## Streptomyces coelicolor Polyketide synthase (SCO7221)

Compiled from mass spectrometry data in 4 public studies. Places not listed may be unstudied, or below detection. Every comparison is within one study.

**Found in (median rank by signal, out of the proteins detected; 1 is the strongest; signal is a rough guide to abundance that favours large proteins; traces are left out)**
cultured cells: no. 800 of 1900 (2 studies, 730 to 870)

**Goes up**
65 h vs 33 h after inoculation (after vs before phosphate depletion), in mycelium of Streptomyces coelicolor M1152 from batch fermentations: 5x (n=3)
strain 2H1A vs wild type, in Streptomyces coelicolor colonies grown on SFM agar: 3.6x (n=3)

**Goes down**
strain 2H1I vs wild type, in Streptomyces coelicolor colonies grown on SFM agar: quantified only in Wild type (n=3)
strain 8H1B vs wild type, in Streptomyces coelicolor colonies grown on SFM agar: quantified only in Wild type (n=3)
strain 9H1B vs wild type, in Streptomyces coelicolor colonies grown on SFM agar: quantified only in Wild type (n=3)